Fatty acid synthase subunit alpha (FAS2), Saccharomyces cerevisiae [P19097]

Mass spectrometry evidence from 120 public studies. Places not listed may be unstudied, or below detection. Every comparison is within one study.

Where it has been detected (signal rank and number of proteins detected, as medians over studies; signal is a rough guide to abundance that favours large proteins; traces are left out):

meiotic cells [no. 36 of 2600 (1 study)]
colonies [no. 55 of 2500 (1 study)]
cultured cells [no. 63 of 2800 (97 studies, middle half 24 to 150)]
yeast bread (Triticum aestivum with Saccharomyces cerevisiae) [no. 450 of 1400 (1 study)]

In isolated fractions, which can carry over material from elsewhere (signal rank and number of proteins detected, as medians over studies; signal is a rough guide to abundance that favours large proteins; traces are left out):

cultured cells, crude membranes [no. 5 of 3500 (1 study)]
cultured cells, ribosomes [no. 13 of 1900 (1 study)]
cultured cells, carbonate-washed membranes [no. 30 of 2900 (1 study)]
cultured cells, insoluble fraction [no. 44 of 3000 (2 studies, 29 to 60)]
cultured cells, chromatin [no. 64 of 4300 (2 studies, 62 to 66)]
cultured cells, monosome fraction F1 [no. 31 of 1000 (1 study)]
cultured cells, polysome fraction F2 (disomes) [no. 47 of 920 (1 study)]
cultured cells, soluble fraction [no. 82 of 2200 (4 studies, 18 to 130)]
cultured cells, ER membranes, Rtn1 immunoisolation [no. 83 of 2300 (1 study)]
cultured cells, ER membranes, Elo3 immunoisolation [no. 88 of 2100 (1 study)]
cultured cells, polysome fraction F3 [no. 70 of 840 (1 study)]
cultured cells, polysome fraction F4 [no. 73 of 810 (1 study)]
cultured cells, heavy polysome fraction F5 [no. 69 of 680 (1 study)]
cultured cells, cytosol [no. 140 of 2600 (1 study)]
cultured cells, size-exclusion fraction 6 (high molecular weight) [no. 79 of 580 (1 study)]
cultured cells, 78,000 g pellet [no. 180 of 2800 (1 study)]
cultured cells, size-exclusion fraction 5 (high molecular weight) [no. 83 of 610 (1 study)]
cultured cells, 24,000 g pellet [no. 260 of 3400 (1 study)]
cultured cells, 1,000 g pellet [no. 300 of 3900 (1 study)]
cultured cells, 12,000 g pellet [no. 300 of 3600 (1 study)]
cultured cells, vacuoles [no. 210 of 1600 (4 studies, 32 to 590)]
cultured cells, 3,000 g pellet [no. 390 of 3900 (1 study)]
cultured cells, pellet fraction (high molecular weight complexes) [no. 190 of 830 (1 study)]
cultured cells, 6,000 g pellet [no. 440 of 4000 (1 study)]
cultured cells, nucleus [no. 450 of 3400 (2 studies, 100 to 790)]
cultured cells, vacuolar membrane [no. 600 of 2600 (1 study)]
cultured cells, mitochondria [no. 660 of 3000 (3 studies, 370 to 770)]

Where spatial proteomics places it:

cytosol [yeast cells]

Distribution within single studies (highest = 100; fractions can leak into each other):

fractions of cultured cells: whole 100, crude membranes 86, carbonate-washed membranes 43, ER membranes, Rtn1 immunoisolation 15
fractions of cultured cells: 100 kDa filter retentate 100, 30 kDa filter retentate 32, 50 kDa filter retentate 32
fractions of cultured cells: cytosol 100, 78,000 g pellet 58, 1,000 g pellet 38, 3,000 g pellet 32, down to 6,000 g pellet 22

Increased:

soluble fraction of Saccharomyces cerevisiae cultures; 37 °C for 30 min then recovery at 25 °C vs 25 °C: 1.5-fold (n=3)
Saccharomyces cerevisiae bioethanol strain Ethanol Red grown in anaerobic glucose-limited chemostats; 12 °C vs 30 °C: 3.2-fold (n=3)
chromatin fraction of alpha-factor G1-arrested Saccharomyces cerevisiae cells; Zeocin vs untreated, in wild-type cells: 1.3-fold (n=3)

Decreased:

BY4741 yeast cells; NatB catalytic subunit (naa20) knockout vs wild type, both in synthetic complete medium at 30 °C: 1.7-fold (n=4)
BY4741 yeast cells; NatA knockout vs wild type, both grown on glycerol: 1.5-fold (n=3)
baker's yeast cells; FAS2 promoter and 5' UTR swap vs wild type: 1.7-fold (n=4)
haploid Saccharomyces cerevisiae cells grown in SCD medium; prior heat shock vs no heat shock, 1 h glucose starvation: 1.5-fold (n=4)

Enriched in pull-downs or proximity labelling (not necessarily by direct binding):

anti-GFP pull-downs from rapamycin-treated Saccharomyces cerevisiae cells; eGFP-Atg8 pull-down vs untagged control: 74-fold (n=4)
anti-YFP pull-downs from yeast cells expressing YFP-tagged 1POK vs anti-YFP pull-downs from yeast cells expressing YFP alone; YFP-1POK wild-type pull-down vs YFP alone: 22-fold (n=2)

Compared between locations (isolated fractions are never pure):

high-speed sedimentation fractions of cross-linked lysate of Saccharomyces cerevisiae cells expressing Myc-tagged Tpk3; pellet vs supernatant fraction, unstressed: 3-fold lower (n=3)
Saccharomyces cerevisiae cells expressing Elo3 bait grown in SCD complete medium; Elo3-isolated ER membranes vs whole cell lysate: 1.7-fold lower (n=3)
Saccharomyces cerevisiae cells expressing Rtn1 bait grown in SCD complete medium; Rtn1-isolated ER membranes vs whole cell lysate: 1.7-fold lower (n=3)

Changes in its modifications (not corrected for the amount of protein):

S1735 phosphorylation (P19097): Saccharomyces cerevisiae wild-type cells grown in synthetic dextrose complete medium; nitrogen starvation vs exponential growth, wild type: 3.6-fold higher (n=6)
S555 phosphorylation (P19097): Saccharomyces cerevisiae cells grown in SD medium; 8 days of starvation vs exponential growth, both untreated: 1.8-fold lower (n=3)
S555 phosphorylation (P19097): Saccharomyces cerevisiae cells grown in SD medium; heat shock vs exponential growth, both untreated: 3-fold lower (n=3)
S564 phosphorylation (P19097): Saccharomyces cerevisiae wild-type cells grown in synthetic dextrose complete medium; nitrogen starvation vs exponential growth, wild type: 1.7-fold lower (n=6)
S627 phosphorylation (P19097): Saccharomyces cerevisiae cells grown in synthetic dextrose complete medium; rapamycin for 1 h vs untreated, in npr1 deletion cells: 1.8-fold lower (n=3)
S627 phosphorylation (P19097): Saccharomyces cerevisiae wild-type cells grown in synthetic dextrose complete medium; nitrogen starvation vs exponential growth, wild type: 2-fold lower (n=6)
S958 phosphorylation (P19097): Saccharomyces cerevisiae cells grown in SD medium; 8 days of starvation vs exponential growth, both untreated: quantified only in day 8 untreated (n=3)
S958 phosphorylation (P19097): Saccharomyces cerevisiae BY4741 cells; starvation vs exponential growth: 4-fold higher (n=2)
T171 phosphorylation (P19097): Saccharomyces cerevisiae wild-type cells grown in synthetic dextrose complete medium; nitrogen starvation vs exponential growth, wild type: 15-fold higher (n=6)